== Beta-hexosaminidase subunit alpha (HEXA) in Bos taurus ==

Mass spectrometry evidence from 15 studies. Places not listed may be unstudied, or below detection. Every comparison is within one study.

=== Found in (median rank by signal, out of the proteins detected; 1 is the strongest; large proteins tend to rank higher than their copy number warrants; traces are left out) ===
- soft palate epithelial cells (Bos taurus with Foot-and-mouth disease virus)	no. 490 of 2400 (1 study)
- liver	no. 330 of 720 (1 study)
- rumen wall	no. 300 of 560 (1 study)
- granulosa cells	no. 930 of 4100 (1 study)
- endometrial epithelial cells	no. 640 of 1700 (1 study)
- sperm	no. 750 of 2100 (2 studies, 750 to 760)
- kidney	no. 1300 of 5200 (1 study)
- testis	no. 1300 of 4400 (1 study)
- corpus luteum	no. 860 of 1700 (1 study)
- anterior pituitary	no. 1800 of 3800 (1 study)
- myoblasts	no. 2100 of 4800 (1 study)
- submandibular gland	no. 1900 of 3100 (1 study)
- arcuate nucleus	no. 2300 of 4300 (1 study)

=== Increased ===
- estrous cycle day 8-12 vs day 5-7, in corpus luteum of German Fleckvieh dairy cows: 4.1× (n=8)
- blastocyst vs 8-12 cell stage, in pools of 4 in vivo-developed embryos from Holstein donor cows: 8.1× (n=4)
- heat inactivation after EV depletion vs no heat inactivation, in small extracellular vesicles isolated by ultracentrifugation from foetal bovine serum: 3.2× (n=3)
- conventional differentiation medium vs undifferentiated myoblasts in myoblast medium, in primary bovine myoblast lines derived from skeletal muscle and expanded in culture: 2.1× (n=2)

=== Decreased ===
- pregnancy month >7 vs month 1-2, in corpus luteum of German Fleckvieh dairy cows: 1.6× (n=8)